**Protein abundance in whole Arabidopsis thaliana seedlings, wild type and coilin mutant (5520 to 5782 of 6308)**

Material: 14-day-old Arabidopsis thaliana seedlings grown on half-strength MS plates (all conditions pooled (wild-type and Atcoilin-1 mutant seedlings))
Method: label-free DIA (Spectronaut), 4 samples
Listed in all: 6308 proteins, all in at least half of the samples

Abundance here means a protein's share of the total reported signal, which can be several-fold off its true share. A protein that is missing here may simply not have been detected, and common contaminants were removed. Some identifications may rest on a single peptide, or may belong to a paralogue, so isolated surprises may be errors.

| rank | gene | description | amount (ppm) |
| --- | --- | --- | --- |
| 5520 | At1g22800 | Putative methyltransferase At1g22800, mitochondrial | 3.4 |
| 5521 | At2g27360 | GDSL esterase/lipase At2g27360 | 3.4 |
| 5522 | At3g09210 | (thale cress) hypothetical protein | 3.4 |
| 5523 | AT1G67580.1 |  | 3.4 |
| 5524 | IF3-1 | Translation initiation factor IF3-1, mitochondrial | 3.4 |
| 5525 | At4g24175 | Uncharacterized protein | 3.4 |
| 5526 | CPSF30 | 30-kDa cleavage and polyadenylation specificity factor 30 | 3.4 |
| 5527 | TOM5 | Mitochondrial import receptor subunit TOM5 homolog | 3.4 |
| 5528 | ENGASE1 | Cytosolic endo-beta-N-acetylglucosaminidase 1 | 3.4 |
| 5529 | At3g04470 | Uncharacterized protein At3g04470 | 3.4 |
| 5530 | LEA7 | Late embryogenesis abundant protein 7 | 3.4 |
| 5531 | GB210 | Nuclear pore complex protein GP210 | 3.4 |
| 5532 | At3g63000 | NPL4-like protein 1 | 3.4 |
| 5533 | At3g15590 | Pentatricopeptide repeat-containing protein At3g15590, mitochondrial | 3.4 |
| 5534 | XCT | Protein XAP5 CIRCADIAN TIMEKEEPER | 3.4 |
| 5535 | GPAT4 | Glycerol-3-phosphate 2-O-acyltransferase 4 | 3.4 |
| 5536 | NAS4 | Probable nicotianamine synthase 4 | 3.4 |
| 5537 | RNS3 | Ribonuclease 3 | 3.4 |
| 5538 | At4g29440 | Uncharacterized protein AT4g29440 | 3.4 |
| 5539 | At1g42440 | At1g42440/F7F22_7 | 3.4 |
| 5540 | At5g02590 | Tetratricopeptide repeat (TPR)-like superfamily protein | 3.4 |
| 5541 | At2g11000 | Uncharacterized protein At2g11000 | 3.4 |
| 5542 | At1g09160 | Probable protein phosphatase 2C 5 | 3.3 |
| 5543 | At4g32610 | Copper ion binding protein | 3.3 |
| 5544 | NPF6.3 | Protein NRT1/ PTR FAMILY 6.3 | 3.3 |
| 5545 | ATG101 | Autophagy-related protein 101 | 3.3 |
| 5546 | At3g28720 | (thale cress) hypothetical protein | 3.3 |
| 5547 | At2g46560 | Uncharacterized protein At2g46560 | 3.3 |
| 5548 | At1g23460 | endo-polygalacturonase | 3.3 |
| 5549 | At2g01410 | NHL domain-containing protein | 3.3 |
| 5550 | EXPA1 | Expansin-A1 | 3.3 |
| 5551 | CYP89A2 | Cytochrome P450 89A2 | 3.3 |
| 5552 | At1g09520 | (thale cress) hypothetical protein | 3.3 |
| 5553 | BBD1 | Bifunctional nuclease 1 | 3.3 |
| 5554 | GLY1 | Glycerol-3-phosphate dehydrogenase [NAD(+)] 2, chloroplastic | 3.3 |
| 5555 | ORRM2 | Organelle RRM domain-containing protein 2, mitochondrial | 3.3 |
| 5556 | CWINV3 | Beta-fructofuranosidase, insoluble isoenzyme CWINV3 | 3.3 |
| 5557 | PCMP-H90 | Pentatricopeptide repeat-containing protein At5g13270, chloroplastic | 3.3 |
| 5558 | At5g27970 | ARM repeat superfamily protein | 3.3 |
| 5559 | BIM2 | Transcription factor BIM2 | 3.3 |
| 5560 | NIC3 | Nicotinamidase 3 | 3.3 |
| 5561 | AT1G79070.1 |  | 3.3 |
| 5562 | CBSDUF2 | DUF21 domain-containing protein At4g14230 | 3.3 |
| 5563 | At5g16120 | Serine aminopeptidase S33 domain-containing protein | 3.2 |
| 5564 | GSTU14 | Glutathione S-transferase U14 | 3.2 |
| 5565 | D6PKL1/D6PK | Serine/threonine-protein kinase D6PKL1 | 3.2 |
| 5566 | ICR3 | Interactor of constitutive active ROPs 3 | 3.2 |
| 5567 | UGT72B2 | UDP-glycosyltransferase 72B2 | 3.2 |
| 5568 | CDC48D | Cell division control protein 48 homolog D | 3.2 |
| 5569 | At1g06070 | BZIP domain-containing protein | 3.2 |
| 5570 | SCPL45 | Serine carboxypeptidase-like 45 | 3.2 |
| 5571 | SLP2 | Shewanella-like protein phosphatase 2 | 3.2 |
| 5572 | TOPP9 | Serine/threonine-protein phosphatase PP1 isozyme 9 | 3.2 |
| 5573 | AHL24 | AT-hook motif nuclear-localized protein 24 | 3.2 |
| 5574 | ETFQO | Electron transfer flavoprotein-ubiquinone oxidoreductase, mitochondrial | 3.2 |
| 5575 | SKI3 | Tetratricopeptide repeat protein SKI3 | 3.2 |
| 5576 | At5g65910 | BSD domain-containing protein | 3.2 |
| 5577 | MIA40 | Mitochondrial intermembrane space import and assembly protein 40 homolog | 3.2 |
| 5578 | At4g32870 | At4g32870 | 3.2 |
| 5579 | AT5G62030.1 |  | 3.2 |
| 5580 | At2g04170 | TRAF-like family protein | 3.2 |
| 5581 | SDH4 | Succinate dehydrogenase subunit 4, mitochondrial | 3.2 |
| 5582 | NIFU3 | NifU-like protein 3, chloroplastic | 3.2 |
| 5583 | SWA1 | Protein SLOW WALKER 1 | 3.2 |
| 5584 | At5g58100 | Transmembrane protein | 3.2 |
| 5585 | AT4G12320.1 |  | 3.2 |
| 5586 | MED26C | Probable mediator of RNA polymerase II transcription subunit 26c | 3.2 |
| 5587 | At1g56140 | Probable LRR receptor-like serine/threonine-protein kinase At1g56140 | 3.2 |
| 5588 | CML35 | Probable calcium-binding protein CML35 | 3.2 |
| 5589 | ABCC14 | ABC transporter C family member 14 | 3.2 |
| 5590 | At2g17695 | UPF0548 protein At2g17695 | 3.2 |
| 5591 | GFAT1 | Glutamine--fructose-6-phosphate aminotransferase [isomerizing] 1 | 3.2 |
| 5592 | At1g32360 | Zinc finger CCCH domain-containing protein 12 | 3.2 |
| 5593 | SULTR1;2 | Sulfate transporter 1.2 | 3.2 |
| 5594 | At5g10020 | Probable inactive receptor kinase At5g10020 | 3.2 |
| 5595 | ACL5 | Thermospermine synthase ACAULIS5 | 3.1 |
| 5596 | At5g20600 | AT5g20600/F7C8_190 | 3.1 |
| 5597 | NPGR2 | Protein NPGR2 | 3.1 |
| 5598 | CKL5 | Casein kinase 1-like protein 5 | 3.1 |
| 5599 | At1g72410 | COP1-interacting protein-like protein | 3.1 |
| 5600 | At1g64650 | Molybdate-anion transporter | 3.1 |
| 5601 | NAGS1 | Probable amino-acid acetyltransferase NAGS1, chloroplastic | 3.1 |
| 5602 | At5g11910 | Alpha/beta-Hydrolases superfamily protein | 3.1 |
| 5603 | At3g27390 | Uncharacterized membrane protein At3g27390 | 3.1 |
| 5604 | RBL15 | Rhomboid-like protein 15 | 3.1 |
| 5605 | MCM3 | DNA replication licensing factor MCM3 | 3.1 |
| 5606 | DPMS1 | Dolichol-phosphate mannosyltransferase subunit 1 | 3.1 |
| 5607 | ARP5 | Actin-related protein 5 | 3.1 |
| 5608 | GNA1 | Glucosamine 6-phosphate N-acetyltransferase | 3.1 |
| 5609 | At1g04680/At4g13710 | Probable pectate lyase 1 | 3.1 |
| 5610 | At1g64840 | F-box/kelch-repeat protein At1g64840 | 3.1 |
| 5611 | PDS5E | Sister chromatid cohesion protein PDS5 homolog E | 3.1 |
| 5612 | SDH7B | Succinate dehydrogenase subunit 7B, mitochondrial | 3.1 |
| 5613 | At4g37090 | Uncharacterized protein | 3.1 |
| 5614 | At1g26660 | Prefoldin chaperone subunit family protein | 3.1 |
| 5615 | At5g03900 | Uncharacterized protein At5g03900, chloroplastic | 3.1 |
| 5616 | At4g10110 | At4g10100 | 3.1 |
| 5617 | AT4G16330.1 |  | 3.1 |
| 5618 | RBR1 | Retinoblastoma-related protein 1 | 3.1 |
| 5619 | MSSP2 | Monosaccharide-sensing protein 2 | 3.1 |
| 5620 | STKL1 | Transcription factor STKL1 | 3.1 |
| 5621 | EREL1 | PX domain-containing protein EREL1 | 3.1 |
| 5622 | TIM8 | Mitochondrial import inner membrane translocase subunit TIM8 | 3.1 |
| 5623 | MED25 | Mediator of RNA polymerase II transcription subunit 25 | 3 |
| 5624 | MKK4 | Mitogen-activated protein kinase kinase 4 | 3 |
| 5625 | LSG1-1 | GTPase LSG1-1 | 3 |
| 5626 | MTB | N6-adenosine-methyltransferase non-catalytic subunit MTB | 3 |
| 5627 | At5g14150 | DUF642 domain-containing protein | 3 |
| 5628 | VAD1 | Protein VASCULAR ASSOCIATED DEATH 1, chloroplastic | 3 |
| 5629 | PER73 | Peroxidase 73 | 3 |
| 5630 | At5g64830 | Programmed cell death protein 2 C-terminal domain-containing protein | 3 |
| 5631 | At1g15790 | F7H2.13 protein | 3 |
| 5632 | DIT2-2 | Dicarboxylate transporter 2.2, chloroplastic | 3 |
| 5633 | RPA3B | Replication protein A 14 kDa subunit B | 3 |
| 5634 | EDR1 | Serine/threonine-protein kinase EDR1 | 3 |
| 5635 | XTH9 | Xyloglucan endotransglucosylase/hydrolase protein 9 | 3 |
| 5636 | AT1G50120.1 |  | 3 |
| 5637 | ADT6 | Arogenate dehydratase/prephenate dehydratase 6, chloroplastic | 3 |
| 5638 | At2g18690 | Transmembrane protein | 3 |
| 5639 | RH29 | Putative DEAD-box ATP-dependent RNA helicase 29 | 3 |
| 5640 | At1g22510 | E3 ubiquitin-protein ligase RNF170 | 3 |
| 5641 | KNAT3 | Homeobox protein knotted-1-like 3 | 3 |
| 5642 | ACBP2/ACBP1 | Acyl-CoA-binding domain-containing protein 2 | 3 |
| 5643 | PEX6 | Peroxisomal ATPase PEX6 | 3 |
| 5644 | At3g01400 | (thale cress) hypothetical protein | 3 |
| 5645 | PLT5 | Polyol transporter 5 | 3 |
| 5646 | At1g25375 | Metallo-hydrolase/oxidoreductase superfamily protein | 3 |
| 5647 | SYP43 | Syntaxin-43 | 3 |
| 5648 | BZIP18 | bZIP transcription factor 18 | 3 |
| 5649 | At2g20020 | CRS2-associated factor 1, chloroplastic | 3 |
| 5650 | At1g48460 | Uncharacterized protein | 3 |
| 5651 | RH28 | DEAD-box ATP-dependent RNA helicase 28 | 3 |
| 5652 | At1g75190 | Uncharacterized protein | 2.9 |
| 5653 | AT1G11170.1 | At1g11170/T28P6_16 | 2.9 |
| 5654 | UBP5 | Ubiquitin carboxyl-terminal hydrolase 5 | 2.9 |
| 5655 | BOP1 | Ribosome biogenesis protein BOP1 homolog | 2.9 |
| 5656 | KIN7K | Kinesin-like protein KIN-7K, chloroplastic | 2.9 |
| 5657 | MCD1 | Protein MULTIPLE CHLOROPLAST DIVISION SITE 1 | 2.9 |
| 5658 | AAA1 | Katanin p60 ATPase-containing subunit A1 | 2.9 |
| 5659 | MED16 | Mediator of RNA polymerase II transcription subunit 16 | 2.9 |
| 5660 | PRA1E | PRA1 family protein E | 2.9 |
| 5661 | SSL3 | Protein STRICTOSIDINE SYNTHASE-LIKE 3 | 2.9 |
| 5662 | RABG3B | Ras-related protein RABG3b | 2.9 |
| 5663 | IPT9 | tRNA dimethylallyltransferase 9 | 2.9 |
| 5664 | TPS30 | Terpenoid synthase 30 | 2.9 |
| 5665 | EMB2001 | GTP-binding protein At2g22870 | 2.9 |
| 5666 | PUMP5 | Mitochondrial uncoupling protein 5 | 2.9 |
| 5667 | SHH2 | Protein SAWADEE HOMEODOMAIN HOMOLOG 2 | 2.9 |
| 5668 | At1g04040 | At1g04040/F21M11_2 | 2.9 |
| 5669 | TOM2A | Tobamovirus multiplication protein 2A | 2.9 |
| 5670 | JMJ24 | E3 ubiquitin-protein ligase JMJ24 | 2.9 |
| 5671 | ENDO1 | Endonuclease 1 | 2.9 |
| 5672 | COV1/LCV1 | Protein CONTINUOUS VASCULAR RING 1 | 2.9 |
| 5673 | At1g05205 | Hexokinase-1 protein | 2.9 |
| 5674 | At1g53345 | DHHA1 domain protein | 2.9 |
| 5675 | RABF2B | Ras-related protein RABF2b | 2.9 |
| 5676 | At1g16790 | At1g16790 | 2.9 |
| 5677 | TOM20-4 | Mitochondrial import receptor subunit TOM20-4 | 2.9 |
| 5678 | At5g13470 | Uncharacterized protein | 2.9 |
| 5679 | AT1G24560.1 |  | 2.9 |
| 5680 | ARPC2A | Actin-related protein 2/3 complex subunit 2A | 2.9 |
| 5681 | CYP71A22 | Cytochrome P450 71A22 | 2.9 |
| 5682 | At4g33945 | Armadillo repeat-containing protein 6 | 2.8 |
| 5683 | SCPL27 | Serine carboxypeptidase-like 27 | 2.8 |
| 5684 | GAUT1 | Polygalacturonate 4-alpha-galacturonosyltransferase | 2.8 |
| 5685 | AT1G14185.1 |  | 2.8 |
| 5686 | EULS3 | Ricin B-like lectin EULS3 | 2.8 |
| 5687 | At1g08940 | Phosphoglycerate mutase-like protein AT74H | 2.8 |
| 5688 | At2g12400 | Uncharacterized protein At2g12400 | 2.8 |
| 5689 | SNL3 | Paired amphipathic helix protein Sin3-like 3 | 2.8 |
| 5690 | At1g21000 | (thale cress) hypothetical protein | 2.8 |
| 5691 | LACS8 | Long chain acyl-CoA synthetase 8 | 2.8 |
| 5692 | HAL3A | Phosphopantothenoylcysteine decarboxylase | 2.8 |
| 5693 | At3g50300 | HXXXD-type acyl-transferase family protein | 2.8 |
| 5694 | PMEI7 | Pectinesterase inhibitor 7 | 2.8 |
| 5695 | BAM8 | Beta-amylase 8 | 2.8 |
| 5696 | STR8 | Rhodanese-like domain-containing protein 8, chloroplastic | 2.8 |
| 5697 | OPT3 | Oligopeptide transporter 3 | 2.8 |
| 5698 | At4g24090 | Uncharacterized protein AT4g24090 | 2.8 |
| 5699 | At1g48610 | Putative DNA-binding protein At1g48610 | 2.8 |
| 5700 | MPP10 | M phase phosphoprotein 10 | 2.8 |
| 5701 | CYP51G1 | Sterol 14-demethylase | 2.7 |
| 5702 | At1g30680 | Twinkle homolog protein, chloroplastic/mitochondrial | 2.7 |
| 5703 | CAF1-7 | Probable CCR4-associated factor 1 homolog 7 | 2.7 |
| 5704 | At3g17640 | Leucine-rich repeat-containing N-terminal plant-type domain-containing protein | 2.7 |
| 5705 | VSR6 | Vacuolar-sorting receptor 6 | 2.7 |
| 5706 | PEX4 | Protein PEROXIN-4 | 2.7 |
| 5707 | At5g62290 | Chloride conductance regulatory protein ICln | 2.7 |
| 5708 | At2g17060 | ADP-ribosyl cyclase/cyclic ADP-ribose hydrolase | 2.7 |
| 5709 | UGT90A1 | UDP-glycosyltransferase 90A1 | 2.7 |
| 5710 | ENAP1 | Trihelix transcription factor ENAP1 | 2.7 |
| 5711 | At3g20380 | TRAF-like family protein | 2.7 |
| 5712 | CRK28/CRK29 | Cysteine-rich receptor-like protein kinase 28 | 2.7 |
| 5713 | CHR12 | Probable ATP-dependent DNA helicase CHR12 | 2.7 |
| 5714 | At4g10360 | AT4G10360 protein | 2.7 |
| 5715 | VIII-1 | Myosin-1 | 2.7 |
| 5716 | MED32 | Mediator of RNA polymerase II transcription subunit 32 | 2.7 |
| 5717 | At5g66290 | BLOC-1-related complex subunit 5 | 2.7 |
| 5718 | AT3G54200.1 |  | 2.7 |
| 5719 | GPL1 | GLABROUS1 enhancer-binding protein-like 1 | 2.7 |
| 5720 | PME41 | Probable pectinesterase/pectinesterase inhibitor 41 | 2.7 |
| 5721 | TOC120 | Translocase of chloroplast 120, chloroplastic | 2.7 |
| 5722 | AHL10 | AT-hook motif nuclear-localized protein 10 | 2.7 |
| 5723 | CSD2 | Superoxide dismutase [Cu-Zn] 2, chloroplastic | 2.7 |
| 5724 | PXG3 | Probable peroxygenase 3 | 2.7 |
| 5725 | At5g27430 | Signal peptidase complex subunit 3B | 2.7 |
| 5726 | TOR1 | Microtubule-associated protein TORTIFOLIA1 | 2.7 |
| 5727 | At3g59630 | 2-(3-amino-3-carboxypropyl)histidine synthase subunit 2 | 2.7 |
| 5728 | RNE | Ribonuclease E/G-like protein, chloroplastic | 2.7 |
| 5729 | At5g01460 | LIMR family protein At5g01460 | 2.6 |
| 5730 | HPAT1 | Hydroxyproline O-arabinosyltransferase 1 | 2.6 |
| 5731 | SBT1.2 | Subtilisin-like protease SBT1.2 | 2.6 |
| 5732 | SBT1.3 | Subtilisin-like protease SBT1.3 | 2.6 |
| 5733 | At1g73350 | Ankyrin repeat protein | 2.6 |
| 5734 | EX2 | Protein EXECUTER 2, chloroplastic | 2.6 |
| 5735 | At1g80720 | At1g80720 | 2.6 |
| 5736 | At5g59080 | Uncharacterized protein | 2.6 |
| 5737 | GLO4 | Peroxisomal (S)-2-hydroxyacid oxidase GLO4 | 2.6 |
| 5738 | At2g39270 | Probable adenylate kinase 6, chloroplastic | 2.6 |
| 5739 | At3g02220 | Small acidic-like protein | 2.6 |
| 5740 | UBP9 | Ubiquitin carboxyl-terminal hydrolase 9 | 2.6 |
| 5741 | At5g38020 | At5g38020 | 2.6 |
| 5742 | At5g41330 | BTB/POZ domain-containing protein At5g41330 | 2.6 |
| 5743 | IMPA9 | Importin subunit alpha-9 | 2.6 |
| 5744 | POT3 | Potassium transporter 3 | 2.6 |
| 5745 | PFK6 | ATP-dependent 6-phosphofructokinase 6 | 2.6 |
| 5746 | EGY1 | Probable zinc metalloprotease EGY1, chloroplastic | 2.6 |
| 5747 | RP2 | Pyruvate, phosphate dikinase regulatory protein 2 | 2.6 |
| 5748 | At3g28956 | DNA-directed RNA polymerase III subunit RPC9 | 2.6 |
| 5749 | SWI3A | SWI/SNF complex subunit SWI3A | 2.6 |
| 5750 | AUG5 | AUGMIN subunit 5 | 2.6 |
| 5751 | DET2 | Steroid 5-alpha-reductase DET2 | 2.6 |
| 5752 | At1g28660 | GDSL esterase/lipase At1g28660 | 2.6 |
| 5753 | PGL2 | Probable 6-phosphogluconolactonase 2 | 2.6 |
| 5754 | DAD1 | Dolichyl-diphosphooligosaccharide--protein glycosyltransferase subunit DAD1 | 2.5 |
| 5755 | EIN2 | Ethylene-insensitive protein 2 | 2.5 |
| 5756 | CXE18 | Probable carboxylesterase 18 | 2.5 |
| 5757 | At3g52920 | Uncharacterized protein At3g52920 | 2.5 |
| 5758 | RH40 | DEAD-box ATP-dependent RNA helicase 40 | 2.5 |
| 5759 | AT5G15802.1 |  | 2.5 |
| 5760 | WIT2 | WPP domain-interacting tail-anchored protein 2 | 2.5 |
| 5761 | At2g34090 | MEE18 | 2.5 |
| 5762 | UGT73B3 | UDP-glycosyltransferase 73B3 | 2.5 |
| 5763 | At1g03280 | TFIIE-alpha 1 | 2.5 |
| 5764 | PEL1 | Protein PELOTA 1 | 2.5 |
| 5765 | ILR1 | IAA-amino acid hydrolase ILR1 | 2.5 |
| 5766 | FGT1 | Protein FORGETTER 1 | 2.5 |
| 5767 | At3g12180 | Protein cornichon homolog 1 | 2.5 |
| 5768 | At5g57345 | Uncharacterized protein At5g57345 | 2.5 |
| 5769 | MIP2 | MAG2-interacting protein 2 | 2.5 |
| 5770 | ABCG12/ABCG15 | ABC transporter G family member 12 | 2.5 |
| 5771 | At1g62850 | Class I peptide chain release factor | 2.5 |
| 5772 | ndhD | NAD(P)H-quinone oxidoreductase chain 4, chloroplastic | 2.5 |
| 5773 | MED15A | Mediator of RNA polymerase II transcription subunit 15a | 2.5 |
| 5774 | ECT3 | YTH domain-containing protein ECT3 | 2.5 |
| 5775 | NRPA1 | DNA-directed RNA polymerase I subunit 1 | 2.5 |
| 5776 | PEX11B | Peroxisomal membrane protein 11B | 2.5 |
| 5777 | At2g44710 | RNA-binding (RRM/RBD/RNP motifs) family protein | 2.5 |
| 5778 | At3g59845 | Zinc-binding dehydrogenase family protein | 2.5 |
| 5779 | AT3G11950.1 |  | 2.5 |
| 5780 | At4g23860 | PHD finger protein-like protein | 2.5 |
| 5781 | MKP1 | Protein-tyrosine-phosphatase MKP1 | 2.5 |
| 5782 | CYCL1-1 | Cyclin-L1-1 | 2.5 |